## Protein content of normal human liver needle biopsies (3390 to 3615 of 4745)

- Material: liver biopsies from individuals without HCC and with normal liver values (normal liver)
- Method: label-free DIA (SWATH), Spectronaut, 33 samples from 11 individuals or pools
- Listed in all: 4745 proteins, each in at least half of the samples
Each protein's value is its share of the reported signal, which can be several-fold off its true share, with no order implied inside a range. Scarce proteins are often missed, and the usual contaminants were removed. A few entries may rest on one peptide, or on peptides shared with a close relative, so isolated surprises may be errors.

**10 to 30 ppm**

| gene | protein id | protein |
| --- | --- | --- |
| ABCB10 | Q9NRK6 | ATP-binding cassette sub-family B member 10, mitochondrial |
| ABCD1 | P33897 | ATP-binding cassette sub-family D member 1 |
| ABHD16A | O95870 | Phosphatidylserine lipase ABHD16A |
| ACOT4 | Q8N9L9 | Peroxisomal succinyl-coenzyme A thioesterase |
| ADISSP | Q9GZN8 | Adipose-secreted signaling protein |
| AKAP12 | Q02952 | A-kinase anchor protein 12 |
| AKT1S1 | Q96B36 | Proline-rich AKT1 substrate 1 |
| ALG11 | Q2TAA5 | GDP-Man:Man(3)GlcNAc(2)-PP-Dol alpha-1,2-mannosyltransferase |
| ALG9 | Q9H6U8 | Alpha-1,2-mannosyltransferase ALG9 |
| ALKBH7 | Q9BT30 | Alpha-ketoglutarate-dependent dioxygenase alkB homolog 7, mitochondrial |
| ALPL | P05186 | Alkaline phosphatase, tissue-nonspecific isozyme |
| ANK3 | Q12955 | Ankyrin-3 |
| ANKHD1 | Q8IWZ3 | Ankyrin repeat and KH domain-containing protein 1 |
| AP3B1 | O00203 | AP-3 complex subunit beta-1 |
| APBA1 | Q02410 | Amyloid-beta A4 precursor protein-binding family A member 1 |
| APOL3 | O95236 | Apolipoprotein L3 |
| ARAF | P10398 | Serine/threonine-protein kinase A-Raf |
| ARFGEF2 | Q9Y6D5 | Brefeldin A-inhibited guanine nucleotide-exchange protein 2 |
| ARHGEF7 | Q14155 | Rho guanine nucleotide exchange factor 7 |
| ARMC10 | Q8N2F6 | Armadillo repeat-containing protein 10 |
| ARSD | P51689 | Arylsulfatase D |
| ASPSCR1 | Q9BZE9 | Tether containing UBX domain for GLUT4 |
| ATG4B | Q9Y4P1 | Cysteine protease ATG4B |
| ATP13A1 | Q9HD20 | Endoplasmic reticulum transmembrane helix translocase |
| ATPAF1 | Q5TC12 | ATP synthase mitochondrial F1 complex assembly factor 1 |
| BCAS2 | O75934 | Pre-mRNA-splicing factor SPF27 |
| BOK | Q9UMX3 | Bcl-2-related ovarian killer protein |
| BROX | Q5VW32 | BRO1 domain-containing protein BROX |
| CAMK1 | Q14012 | Calcium/calmodulin-dependent protein kinase type 1 |
| CASK | O14936 | Peripheral plasma membrane protein CASK |
| CASP1 | P29466 | Caspase-1 |
| CAVIN3 | Q969G5 | Caveolae-associated protein 3 |
| CCDC88B | A6NC98 | Coiled-coil domain-containing protein 88B |
| CD276 | Q5ZPR3 | CD276 antigen |
| CD46 | P15529 | Membrane cofactor protein |
| CDC40 | O60508 | Pre-mRNA-processing factor 17 |
| CDK11A | Q9UQ88 | Cyclin-dependent kinase 11A |
| CEACAM1 | P13688 | Cell adhesion molecule CEACAM1 |
| CHMP2B | Q9UQN3 | Charged multivesicular body protein 2b |
| CLPTM1L | Q96KA5 | Lipid scramblase CLPTM1L |
| COG4 | Q9H9E3 | Conserved oligomeric Golgi complex subunit 4 |
| COMMD6 | Q7Z4G1 | COMM domain-containing protein 6 |
| COPS5 | Q92905 | COP9 signalosome complex subunit 5 |
| COQ7 | Q99807 | NADPH-dependent 3-demethoxyubiquinone 3-hydroxylase, mitochondrial |
| CPN2 | P22792 | Carboxypeptidase N subunit 2 |
| CRADD | P78560 | Death domain-containing protein CRADD |
| CSTF2T | Q9H0L4 | Cleavage stimulation factor subunit 2 tau variant |
| CTPS1 | P17812 | CTP synthase 1 |
| CTTNBP2NL | Q9P2B4 | CTTNBP2 N-terminal-like protein |
| CUL4B | Q13620 | Cullin-4B |
| CYBC1 | Q9BQA9 | Cytochrome b-245 chaperone 1 |
| DCPS | Q96C86 | m7GpppX diphosphatase |
| DDX18 | Q9NVP1 | ATP-dependent RNA helicase DDX18 |
| DDX23 | Q9BUQ8 | Probable ATP-dependent RNA helicase DDX23 |
| DHRS7B | Q6IAN0 | Dehydrogenase/reductase SDR family member 7B |
| DIAPH2 | O60879 | Protein diaphanous homolog 2 |
| DIP2B | Q9P265 | Disco-interacting protein 2 homolog B |
| DNAJB12 | Q9NXW2 | DnaJ homolog subfamily B member 12 |
| DNAJB2 | P25686 | DnaJ homolog subfamily B member 2 |
| DSG2 | Q14126 | Desmoglein-2 |
| ECM1 | Q16610 | Extracellular matrix protein 1 |
| ELP3 | Q9H9T3 | Elongator complex protein 3 |
| EML1 | O00423 | Echinoderm microtubule-associated protein-like 1 |
| ENPP4 | Q9Y6X5 | Bis(5'-adenosyl)-triphosphatase ENPP4 |
| EPB41L5 | Q9HCM4 | Band 4.1-like protein 5 |
| EPS15L1 | Q9UBC2 | Epidermal growth factor receptor substrate 15-like 1 |
| ERBIN | Q96RT1 | Erbin |
| ERCC2 | P18074 | General transcription and DNA repair factor IIH helicase subunit XPD |
| ERMP1 | Q7Z2K6 | Endoplasmic reticulum metallopeptidase 1 |
| ETNPPL | Q8TBG4 | Ethanolamine-phosphate phospho-lyase |
| EXOSC10 | Q01780 | Exosome complex component 10 |
| EXOSC2 | Q13868 | Exosome complex component RRP4 |
| FAAH | O00519 | Fatty-acid amide hydrolase 1 |
| FAM114A2 | Q9NRY5 | Protein FAM114A2 |
| FAM98A | Q8NCA5 | Protein FAM98A |
| FARP1 | Q9Y4F1 | FERM, ARHGEF and pleckstrin domain-containing protein 1 |
| FGL2 | Q14314 | Fibroleukin |
| FHIT | P49789 | Bis(5'-adenosyl)-triphosphatase |
| GATD1 | Q8NB37 | Glutamine amidotransferase-like class 1 domain-containing protein 1 |
| GCA | P28676 | Grancalcin |
| GHDC | Q8N2G8 | GH3 domain-containing protein |
| GK2 | Q14410 | Glycerol kinase 2 |
| GLG1 | Q92896 | Golgi apparatus protein 1 |
| GLYR1 | Q49A26 | Cytokine-like nuclear factor N-PAC |
| GNA13 | Q14344 | Guanine nucleotide-binding protein subunit alpha-13 |
| GNAO1 | P09471 | Guanine nucleotide-binding protein G(o) subunit alpha |
| GNL1 | P36915 | Guanine nucleotide-binding protein-like 1 |
| GPX2 | P18283 | Glutathione peroxidase 2 |
| GTF2F2 | P13984 | General transcription factor IIF subunit 2 |
| HCCS | P53701 | Holocytochrome c-type synthase |
| HSPA1L | P34931 | Heat shock 70 kDa protein 1-like |
| HSPA4L | O95757 | Heat shock 70 kDa protein 4L |
| IDH3B | O43837 | Isocitrate dehydrogenase [NAD] subunit beta, mitochondrial |
| IFI16 | Q16666 | Gamma-interferon-inducible protein 16 |
| IGF2R | P11717 | Cation-independent mannose-6-phosphate receptor |
| IKBKG | Q9Y6K9 | NF-kappa-B essential modulator |
| IL16 | Q14005 | Pro-interleukin-16 |
| INHBE | P58166 | Inhibin beta E chain |
| ISCA1 | Q9BUE6 | Iron-sulfur cluster assembly 1 homolog, mitochondrial |
| ITGB3 | P05106 | Integrin beta-3 |
| LAMB2 | P55268 | Laminin subunit beta-2 |
| LAMC1 | P11047 | Laminin subunit gamma-1 |
| LARP4 | Q71RC2 | La-related protein 4 |
| LIME1 | Q9H400 | Lck-interacting transmembrane adapter 1 |
| LMAN2L | Q9H0V9 | VIP36-like protein |
| LSM14A | Q8ND56 | Protein LSM14 homolog A |
| MAN1A1 | P33908 | Mannosyl-oligosaccharide 1,2-alpha-mannosidase IA |
| MBOAT7 | Q96N66 | Membrane-bound acylglycerophosphatidylinositol O-acyltransferase MBOAT7 |
| MCC | P23508 | Colorectal mutant cancer protein |
| METTL26 | Q96S19 | Methyltransferase-like 26 |
| MFN1 | Q8IWA4 | Mitofusin-1 |
| MICAL1 | Q8TDZ2 | [F-actin]-monooxygenase MICAL1 |
| MICOS10 | Q5TGZ0 | MICOS complex subunit MIC10 |
| MLKL | Q8NB16 | Mixed lineage kinase domain-like protein |
| MMGT1 | Q8N4V1 | ER membrane protein complex subunit 5 |
| MRM3 | Q9HC36 | rRNA methyltransferase 3, mitochondrial |
| MRPL1 | Q9BYD6 | Large ribosomal subunit protein uL1m |
| MRPL15 | Q9P015 | Large ribosomal subunit protein uL15m |
| MRPL53 | Q96EL3 | Large ribosomal subunit protein mL53 |
| MT-ND5 | P03915 | NADH-ubiquinone oxidoreductase chain 5 |
| MTA2 | O94776 | Metastasis-associated protein MTA2 |
| MTM1 | Q13496 | Myotubularin |
| MTSS2 | Q765P7 | Protein MTSS 2 |
| NAA10 | P41227 | N-alpha-acetyltransferase 10 |
| NAA15 | Q9BXJ9 | N-alpha-acetyltransferase 15, NatA auxiliary subunit |
| NAA50 | Q9GZZ1 | N-alpha-acetyltransferase 50 |
| NAGLU | P54802 | Alpha-N-acetylglucosaminidase |
| NCEH1 | Q6PIU2 | Neutral cholesterol ester hydrolase 1 |
| NDUFAF7 | Q7L592 | Protein arginine methyltransferase NDUFAF7, mitochondrial |
| NF1 | P21359 | Neurofibromin |
| NFKBIA | P25963 | NF-kappa-B inhibitor alpha |
| NID2 | Q14112 | Nidogen-2 |
| NUDT12 | Q9BQG2 | NAD-capped RNA hydrolase NUDT12 |
| OCLN | Q16625 | Occludin |
| OPTN | Q96CV9 | Optineurin |
| OSBPL8 | Q9BZF1 | Oxysterol-binding protein-related protein 8 |
| OXA1L | Q15070 | Mitochondrial inner membrane protein OXA1L |
| P4HA1 | P13674 | Prolyl 4-hydroxylase subunit alpha-1 |
| PARN | O95453 | Poly(A)-specific ribonuclease PARN |
| PARP14 | Q460N5 | Protein mono-ADP-ribosyltransferase PARP14 |
| PARVB | Q9HBI1 | Beta-parvin |
| PCSK6 | P29122 | Proprotein convertase subtilisin/kexin type 6 |
| PECAM1 | P16284 | Platelet endothelial cell adhesion molecule |
| PEX3 | P56589 | Peroxisomal biogenesis factor 3 |
| PEX5 | P50542 | Peroxisomal targeting signal 1 receptor |
| PHACTR4 | Q8IZ21 | Phosphatase and actin regulator 4 |
| PLAA | Q9Y263 | Phospholipase A-2-activating protein |
| PLEK | P08567 | Pleckstrin |
| PMP2 | P02689 | Myelin P2 protein |
| POGLUT2 | Q6UW63 | Protein O-glucosyltransferase 2 |
| PPFIBP1 | Q86W92 | Liprin-beta-1 |
| PPP2R5C | Q13362 | Serine/threonine-protein phosphatase 2A 56 kDa regulatory subunit gamma isoform |
| PPP2R5D | Q14738 | Serine/threonine-protein phosphatase 2A 56 kDa regulatory subunit delta isoform |
| PPP3R1 | P63098 | Calcineurin subunit B type 1 |
| PRKRA | O75569 | Interferon-inducible double-stranded RNA-dependent protein kinase activator A |
| PROC | P04070 | Vitamin K-dependent protein C |
| PRPF3 | O43395 | U4/U6 small nuclear ribonucleoprotein Prp3 |
| PRPF4 | O43172 | U4/U6 small nuclear ribonucleoprotein Prp4 |
| PRPF6 | O94906 | Pre-mRNA-processing factor 6 |
| PSMG1 | O95456 | Proteasome assembly chaperone 1 |
| PYCR3 | Q53H96 | Pyrroline-5-carboxylate reductase 3 |
| QTRT2 | Q9H974 | Queuine tRNA-ribosyltransferase accessory subunit 2 |
| RAB27A | P51159 | Ras-related protein Rab-27A |
| RAB3GAP2 | Q9H2M9 | Rab3 GTPase-activating protein non-catalytic subunit |
| RALBP1 | Q15311 | RalA-binding protein 1 |
| RBM3 | P98179 | RNA-binding protein 3 |
| RCC2 | Q9P258 | Protein RCC2 |
| RDH5 | Q92781 | Retinol dehydrogenase 5 |
| RHOT1 | Q8IXI2 | Mitochondrial Rho GTPase 1 |
| RIN3 | Q8TB24 | Ras and Rab interactor 3 |
| RPA2 | P15927 | Replication protein A 32 kDa subunit |
| RPIA | P49247 | Ribose-5-phosphate isomerase |
| RPL37 | P61927 | Large ribosomal subunit protein eL37 |
| RRAS | P10301 | Ras-related protein R-Ras |
| RRS1 | Q15050 | Ribosome biogenesis regulatory protein homolog |
| SAA1 | P0DJI8 | Serum amyloid A-1 protein |
| SART1 | O43290 | U4/U6.U5 tri-snRNP-associated protein 1 |
| SCAMP2 | O15127 | Secretory carrier-associated membrane protein 2 |
| SCPEP1 | Q9HB40 | Retinoid-inducible serine carboxypeptidase |
| SCYL2 | Q6P3W7 | SCY1-like protein 2 |
| SDCBP | O00560 | Syntenin-1 |
| SEC23B | Q15437 | Protein transport protein Sec23B |
| SH3GLB1 | Q9Y371 | Endophilin-B1 |
| SIRT2 | Q8IXJ6 | NAD-dependent protein deacetylase sirtuin-2 |
| SLC27A4 | Q6P1M0 | Long-chain fatty acid transport protein 4 |
| SLC28A1 | O00337 | Sodium/nucleoside cotransporter 1 |
| SLC29A1 | Q99808 | Equilibrative nucleoside transporter 1 |
| SLK | Q9H2G2 | STE20-like serine/threonine-protein kinase |
| SMAP | O00193 | Small acidic protein |
| SMARCE1 | Q969G3 | SWI/SNF-related matrix-associated actin-dependent regulator of chromatin subfamily E member 1 |
| SNW1 | Q13573 | SNW domain-containing protein 1 |
| SOD3 | P08294 | Extracellular superoxide dismutase [Cu-Zn] |
| SOWAHC | Q53LP3 | Ankyrin repeat domain-containing protein SOWAHC |
| SRSF5 | Q13243 | Serine/arginine-rich splicing factor 5 |
| STEAP4 | Q687X5 | Metalloreductase STEAP4 |
| STX17 | P56962 | Syntaxin-17 |
| SULT1A2 | P50226 | Sulfotransferase 1A2 |
| SUN2 | Q9UH99 | SUN domain-containing protein 2 |
| SUPV3L1 | Q8IYB8 | ATP-dependent RNA helicase SUPV3L1, mitochondrial |
| TATDN1 | Q6P1N9 | Deoxyribonuclease TATDN1 |
| TBL1XR1 | Q9BZK7 | F-box-like/WD repeat-containing protein TBL1XR1 |
| TBRG4 | Q969Z0 | FAST kinase domain-containing protein 4 |
| TCOF1 | Q13428 | Treacle protein |
| TIMM21 | Q9BVV7 | Mitochondrial import inner membrane translocase subunit Tim21 |
| TMED1 | Q13445 | Transmembrane emp24 domain-containing protein 1 |
| TMEM43 | Q9BTV4 | Transmembrane protein 43 |
| TMEM70 | Q9BUB7 | Transmembrane protein 70, mitochondrial |
| TPSB2/TPSAB1 | P20231 | Tryptase beta-2 |
| TRA2A | Q13595 | Transformer-2 protein homolog alpha |
| TRIAP1 | O43715 | TP53-regulated inhibitor of apoptosis 1 |
| TRIOBP | Q9H2D6 | TRIO and F-actin-binding protein |
| TSNAX | Q99598 | Translin-associated protein X |
| TXNDC11 | Q6PKC3 | Thioredoxin domain-containing protein 11 |
| UBAP2L | Q14157 | Ubiquitin-associated protein 2-like |
| UBXN1 | Q04323 | UBX domain-containing protein 1 |
| UBXN7 | O94888 | UBX domain-containing protein 7 |
| USP15 | Q9Y4E8 | Ubiquitin carboxyl-terminal hydrolase 15 |
| UTRN | P46939 | Utrophin |
| VAC14 | Q08AM6 | Protein VAC14 homolog |
| VAMP8 | Q9BV40 | Vesicle-associated membrane protein 8 |
| VNN1 | O95497 | Pantetheinase |
| WASH3P/WASH2P | C4AMC7 | Putative WAS protein family homolog 3 |
| WBP2 | Q969T9 | WW domain-binding protein 2 |
| WDR13 | Q9H1Z4 | WD repeat-containing protein 13 |
| YIPF6 | Q96EC8 | Protein YIPF6 |
| YY1 | P25490 | Transcriptional repressor protein YY1 |